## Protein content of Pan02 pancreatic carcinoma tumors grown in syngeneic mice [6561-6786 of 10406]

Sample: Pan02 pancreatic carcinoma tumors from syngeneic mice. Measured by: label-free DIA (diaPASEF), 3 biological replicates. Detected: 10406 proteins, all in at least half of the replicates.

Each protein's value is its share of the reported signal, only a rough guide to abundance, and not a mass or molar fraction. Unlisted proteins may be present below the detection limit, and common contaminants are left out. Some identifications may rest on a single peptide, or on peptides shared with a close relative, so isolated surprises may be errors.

• Usp3, Ubiquitin carboxyl-terminal hydrolase 3  6.7 ppm
• Ube2j2, Ubiquitin-conjugating enzyme E2 J2  6.7 ppm
• Rnf13, E3 ubiquitin-protein ligase RNF13  6.7 ppm
• Sp3, Transcription factor Sp3  6.7 ppm
• Fbxo38, F-box only protein 38  6.7 ppm
• Zmynd11, Zinc finger MYND domain-containing protein 11  6.7 ppm
• Znf280d, Zinc finger protein 280D  6.7 ppm
• Cdc37l1, Hsp90 co-chaperone Cdc37-like 1  6.7 ppm
• Arel1, Apoptosis-resistant E3 ubiquitin protein ligase 1  6.7 ppm
• Il13ra1, Interleukin-13 receptor subunit alpha-1  6.7 ppm
• Otud7b, OTU domain-containing protein 7B  6.7 ppm
• Xaf1, XIAP-associated factor 1  6.7 ppm
• Tmem67, Meckelin  6.7 ppm
• Il10rb, Interleukin-10 receptor subunit beta  6.7 ppm
• Reep1, Receptor expression-enhancing protein 1  6.7 ppm
• Mob3a, MOB kinase activator 3A  6.7 ppm
• Tgfbrap1, Transforming growth factor-beta receptor-associated protein 1  6.7 ppm
• Cyp2s1, Cytochrome P450 2S1  6.7 ppm
• Nos2, Nitric oxide synthase, inducible  6.7 ppm
• Tmed8, Protein TMED8  6.7 ppm
• Furin, Furin  6.7 ppm
• Zc3h10, Zinc finger CCCH domain-containing protein 10  6.7 ppm
• Als2, Alsin  6.7 ppm
• Steep1, STING ER exit protein  6.7 ppm
• Prex1, Phosphatidylinositol 3,4,5-trisphosphate-dependent Rac exchanger 1 protein  6.7 ppm
• Strbp, Spermatid perinuclear RNA-binding protein  6.7 ppm
• Serpine2, Glia-derived nexin  6.7 ppm
• Ccdc91, Coiled-coil domain-containing protein 91  6.7 ppm
• P01654, Ig kappa chain V-III region PC 2880/PC 1229  6.7 ppm
• Sorl1, Sortilin-related receptor  6.7 ppm
• Map3k7, Mitogen-activated protein kinase kinase kinase 7  6.6 ppm
• Ddx28, Probable ATP-dependent RNA helicase DDX28  6.6 ppm
• Lrrk1, Leucine-rich repeat serine/threonine-protein kinase 1  6.6 ppm
• Znf830, Zinc finger protein 830  6.6 ppm
• Shkbp1, SH3KBP1-binding protein 1  6.6 ppm
• Nol7, U3 small nucleolar RNA-associated protein NOL7  6.6 ppm
• Atg9a, Autophagy-related protein 9A  6.6 ppm
• Pigw, Glucosaminyl-phosphatidylinositol-acyltransferase PIGW  6.6 ppm
• Otub2, Ubiquitin thioesterase OTUB2  6.6 ppm
• Haus7, HAUS augmin-like complex subunit 7  6.6 ppm
• Asah2, Neutral ceramidase  6.6 ppm
• Mppe1, Metallophosphoesterase 1  6.6 ppm
• Sdhaf1, Succinate dehydrogenase assembly factor 1, mitochondrial  6.6 ppm
• Tcp11l2, T-complex protein 11-like protein 2  6.6 ppm
• Slc25a16, Solute carrier family 25 member 16  6.6 ppm
• Nos3, Nitric oxide synthase 3  6.6 ppm
• Ubtd1, Ubiquitin domain-containing protein 1  6.6 ppm
• Abcb11, Bile salt export pump  6.6 ppm
• Mvb12a, Multivesicular body subunit 12A  6.6 ppm
• Rrad, GTP-binding protein RAD  6.6 ppm
• Bmpr2, Bone morphogenetic protein receptor type-2  6.6 ppm
• Cars2, Probable cysteine--tRNA ligase, mitochondrial  6.6 ppm
• Mrpl51, Large ribosomal subunit protein mL51  6.6 ppm
• Aoah, Acyloxyacyl hydrolase  6.6 ppm
• Gtpbp8, GTP-binding protein 8  6.6 ppm
• Sytl1, Synaptotagmin-like protein 1  6.6 ppm
• Nptx1, Neuronal pentraxin-1  6.6 ppm
• Abt1, Activator of basal transcription 1  6.6 ppm
• Katnal1, Katanin p60 ATPase-containing subunit A-like 1  6.6 ppm
• Sra1, Steroid receptor RNA activator 1  6.6 ppm
• Cdv3, Protein CDV3  6.6 ppm
• Bnip3l, BCL2/adenovirus E1B 19 kDa protein-interacting protein 3-like  6.6 ppm
• Ticam2, TIR domain-containing adapter molecule 2  6.6 ppm
• Pptc7, Protein phosphatase PTC7 homolog  6.6 ppm
• Ms4a6b, Membrane-spanning 4-domains subfamily A member 6B  6.5 ppm
• Wwtr1, WW domain-containing transcription regulator protein 1  6.5 ppm
• Sin3b, Paired amphipathic helix protein Sin3b  6.5 ppm
• Kdm1b, Lysine-specific histone demethylase 1B  6.5 ppm
• Fig4, Polyphosphoinositide phosphatase  6.5 ppm
• Sytl5, Synaptotagmin-like protein 5  6.5 ppm
• Anapc10, Anaphase-promoting complex subunit 10  6.5 ppm
• Arid4a, AT-rich interactive domain-containing protein 4A  6.5 ppm
• Grpel2, GrpE protein homolog 2, mitochondrial  6.5 ppm
• Nnmt, Nicotinamide N-methyltransferase  6.5 ppm
• Rcc1l, RCC1-like G exchanging factor-like protein  6.5 ppm
• Maco1, Macoilin  6.5 ppm
• Pphln1, Periphilin-1  6.5 ppm
• Wipf1, WAS/WASL-interacting protein family member 1  6.5 ppm
• Carmil1, F-actin-uncapping protein LRRC16A  6.5 ppm
• Rab20, Ras-related protein Rab-20  6.5 ppm
• Map7d3, MAP7 domain-containing protein 3  6.5 ppm
• Galnt12, Polypeptide N-acetylgalactosaminyltransferase 12  6.5 ppm
• Usp6nl, USP6 N-terminal-like protein  6.5 ppm
• Ccdc86, Coiled-coil domain-containing protein 86  6.5 ppm
• Bbs7, BBSome complex member BBS7  6.5 ppm
• Hdac8, Histone deacetylase 8  6.5 ppm
• Eno2, Gamma-enolase  6.4 ppm
• Tcap, Telethonin  6.4 ppm
• Fuca2, Plasma alpha-L-fucosidase  6.4 ppm
• Tspan15, Tetraspanin-15  6.4 ppm
• Acot11, Acyl-coenzyme A thioesterase 11  6.4 ppm
• Havcr2, Hepatitis A virus cellular receptor 2 homolog  6.4 ppm
• Slamf9, SLAM family member 9  6.4 ppm
• Nefh, Neurofilament heavy polypeptide  6.4 ppm
• Fam20c, Extracellular serine/threonine protein kinase FAM20C  6.4 ppm
• Mul1, Mitochondrial ubiquitin ligase activator of NFKB 1  6.4 ppm
• Nin, Ninein  6.4 ppm
• Msx1, Homeobox protein MSX-1  6.4 ppm
• Taf7, Transcription initiation factor TFIID subunit 7  6.4 ppm
• Sppl3, Signal peptide peptidase-like 3  6.4 ppm
• Akt3, RAC-gamma serine/threonine-protein kinase  6.4 ppm
• Znf800, Zinc finger protein 800  6.4 ppm
• Ddx11, ATP-dependent DNA helicase DDX11  6.4 ppm
• Inpp5f, Phosphatidylinositide phosphatase SAC2  6.4 ppm
• Sema4a, Semaphorin-4A  6.4 ppm
• Speg, Striated muscle-specific serine/threonine-protein kinase  6.4 ppm
• Thnsl1, Threonine synthase-like 1  6.4 ppm
• Etnk1, Ethanolamine kinase 1  6.4 ppm
• Zdhhc5, Palmitoyltransferase ZDHHC5  6.4 ppm
• Krit1, Krev interaction trapped protein 1  6.4 ppm
• Tti1, TELO2-interacting protein 1 homolog  6.4 ppm
• Arhgef18, Rho guanine nucleotide exchange factor 18  6.4 ppm
• Mtm1, Myotubularin  6.4 ppm
• Med7, Mediator of RNA polymerase II transcription subunit 7  6.4 ppm
• Ctnna2, Catenin alpha-2  6.4 ppm
• Mfsd8, Major facilitator superfamily domain-containing protein 8  6.4 ppm
• Gatad1, GATA zinc finger domain-containing protein 1  6.4 ppm
• Naip2, Baculoviral IAP repeat-containing protein 1b  6.4 ppm
• Fem1b, Protein fem-1 homolog B  6.4 ppm
• Rnf145, RING finger protein 145  6.4 ppm
• Mcoln1, Mucolipin-1  6.4 ppm
• Phykpl, 5-phosphohydroxy-L-lysine phospho-lyase  6.4 ppm
• Gins4, DNA replication complex GINS protein SLD5  6.3 ppm
• Cblb, E3 ubiquitin-protein ligase CBL-B  6.3 ppm
• Notum, Palmitoleoyl-protein carboxylesterase NOTUM  6.3 ppm
• Brf1, Transcription factor IIIB 90 kDa subunit  6.3 ppm
• Trim41, E3 ubiquitin-protein ligase TRIM41  6.3 ppm
• Tex30, Testis-expressed protein 30  6.3 ppm
• Abhd17a, Alpha/beta hydrolase domain-containing protein 17A  6.3 ppm
• Trim2, Tripartite motif-containing protein 2  6.3 ppm
• Tmem128, Transmembrane protein 128  6.3 ppm
• Pdss2, All trans-polyprenyl-diphosphate synthase PDSS2  6.3 ppm
• Fbxl6, F-box/LRR-repeat protein 6  6.3 ppm
• F5, Coagulation factor V  6.3 ppm
• Bsdc1, BSD domain-containing protein 1  6.3 ppm
• Gpn3, GPN-loop GTPase 3  6.3 ppm
• Apcs, Serum amyloid P-component  6.3 ppm
• Fgd2, FYVE, RhoGEF and PH domain-containing protein 2  6.3 ppm
• Tubgcp4, Gamma-tubulin complex component 4  6.3 ppm
• Mgrn1, E3 ubiquitin-protein ligase MGRN1  6.3 ppm
• P01675, Ig kappa chain V-VI region XRPC 44  6.3 ppm
• Creld2, Protein disulfide isomerase Creld2  6.3 ppm
• Plxnd1, Plexin-D1  6.3 ppm
• Tmem263, Transmembrane protein 263  6.3 ppm
• Cox10, Protoheme IX farnesyltransferase, mitochondrial  6.3 ppm
• Rnaseh2c, Ribonuclease H2 subunit C  6.3 ppm
• Elk3, ETS domain-containing protein Elk-3  6.3 ppm
• Mknk1, MAP kinase-interacting serine/threonine-protein kinase 1  6.2 ppm
• Med10, Mediator of RNA polymerase II transcription subunit 10  6.2 ppm
• Tmcc3, Transmembrane and coiled-coil domain protein 3  6.2 ppm
• Scai, Protein SCAI  6.2 ppm
• Med13, Mediator of RNA polymerase II transcription subunit 13  6.2 ppm
• Itga2, Integrin alpha-2  6.2 ppm
• Dennd4b, DENN domain-containing protein 4B  6.2 ppm
• Gpr84, G-protein coupled receptor 84  6.2 ppm
• Nfat5, Nuclear factor of activated T-cells 5  6.2 ppm
• Kat2a, Histone acetyltransferase KAT2A  6.2 ppm
• Myh3, Myosin-3  6.2 ppm
• Ggh, Gamma-glutamyl hydrolase  6.2 ppm
• Ak4, Adenylate kinase 4, mitochondrial  6.2 ppm
• Apba3, Amyloid-beta A4 precursor protein-binding family A member 3  6.2 ppm
• Ammecr1, Nuclear protein AMMECR1  6.2 ppm
• Cpn1, Carboxypeptidase N catalytic chain  6.2 ppm
• Nr2f6, Nuclear receptor subfamily 2 group F member 6  6.2 ppm
• Gstt3, Glutathione S-transferase theta-3  6.2 ppm
• Sh3bp2, SH3 domain-binding protein 2  6.2 ppm
• Ubr3, E3 ubiquitin-protein ligase UBR3  6.2 ppm
• Ercc5, DNA excision repair protein ERCC-5  6.2 ppm
• Q3TQI7, Splicing factor C9orf78 homolog  6.2 ppm
• Gpr34, Probable G-protein coupled receptor 34  6.2 ppm
• Ddr1, Epithelial discoidin domain-containing receptor 1  6.2 ppm
• Jpt2, Jupiter microtubule associated homolog 2  6.2 ppm
• F9, Coagulation factor IX  6.2 ppm
• Ttc17, Tetratricopeptide repeat protein 17  6.2 ppm
• Fabp9, Fatty acid-binding protein 9  6.2 ppm
• Bhlhe41, Class E basic helix-loop-helix protein 41  6.2 ppm
• Fiz1, Flt3-interacting zinc finger protein 1  6.1 ppm
• Bin3, Bridging integrator 3  6.1 ppm
• Ints15, Integrator complex subunit 15  6.1 ppm
• Znf239, Zinc finger protein 239  6.1 ppm
• Slc6a8, Sodium- and chloride-dependent creatine transporter 1  6.1 ppm
• Tmem87b, Transmembrane protein 87B  6.1 ppm
• Arhgef28, Rho guanine nucleotide exchange factor 28  6.1 ppm
• Shcbp1, SHC SH2 domain-binding protein 1  6.1 ppm
• Ltv1, Protein LTV1 homolog  6.1 ppm
• Cnnm4, Metal transporter CNNM4  6.1 ppm
• Snip1, Smad nuclear-interacting protein 1  6.1 ppm
• Slc26a11, Sodium-independent sulfate anion transporter  6.1 ppm
• Zfp91, E3 ubiquitin-protein ligase ZFP91  6.1 ppm
• Vcpkmt, Protein N-lysine methyltransferase METTL21D  6.1 ppm
• Ino80, Chromatin-remodeling ATPase INO80  6.1 ppm
• Kat14, Cysteine-rich protein 2-binding protein  6.1 ppm
• Tmem143, Transmembrane protein 143  6.1 ppm
• Rbbp6, E3 ubiquitin-protein ligase RBBP6  6.1 ppm
• Dffa, DNA fragmentation factor subunit alpha  6.1 ppm
• Cbx6, Chromobox protein homolog 6  6.1 ppm
• Tmem41a, Transmembrane protein 41A  6.1 ppm
• Cyp2e1, Cytochrome P450 2E1  6.1 ppm
• Coil, Coilin  6.1 ppm
• Nop53, Ribosome biogenesis protein NOP53  6.1 ppm
• Pkig, cAMP-dependent protein kinase inhibitor gamma  6.1 ppm
• Sncg, Gamma-synuclein  6.1 ppm
• B3galnt1, UDP-GalNAc:beta-1,3-N-acetylgalactosaminyltransferase 1  6.1 ppm
• Rasa2, Ras GTPase-activating protein 2  6.1 ppm
• Tifab, TRAF-interacting protein with FHA domain-containing protein B  6.1 ppm
• Pcbp4, Poly(rC)-binding protein 4  6.1 ppm
• Uaca, Uveal autoantigen with coiled-coil domains and ankyrin repeats  6.1 ppm
• Gstt2, Glutathione S-transferase theta-2  6 ppm
• Dusp22, Dual specificity protein phosphatase 22  6 ppm
• Abhd2, Monoacylglycerol lipase ABHD2  6 ppm
• Chd6, Chromodomain-helicase-DNA-binding protein 6  6 ppm
• Eif4e3, Eukaryotic translation initiation factor 4E type 3  6 ppm
• Wdr47, WD repeat-containing protein 47  6 ppm
• Ptprs, Receptor-type tyrosine-protein phosphatase S  6 ppm
• Tyk2, Non-receptor tyrosine-protein kinase TYK2  6 ppm
• Gtf2h3, General transcription factor IIH subunit 3  6 ppm
• Arl15, ADP-ribosylation factor-like protein 15  6 ppm
• Ercc1, DNA excision repair protein ERCC-1  6 ppm
• Ldhd, Probable D-lactate dehydrogenase, mitochondrial  6 ppm
• Ccl8, C-C motif chemokine 8  6 ppm
• Tspan4, Tetraspanin-4  6 ppm
• Gzmd, Granzyme D  6 ppm
• Cdc27, Cell division cycle protein 27 homolog  6 ppm
• Slc2a8, Solute carrier family 2, facilitated glucose transporter member 8  6 ppm
• Amz2, Archaemetzincin-2  6 ppm
• Lhfpl6, LHFPL tetraspan subfamily member 6 protein  6 ppm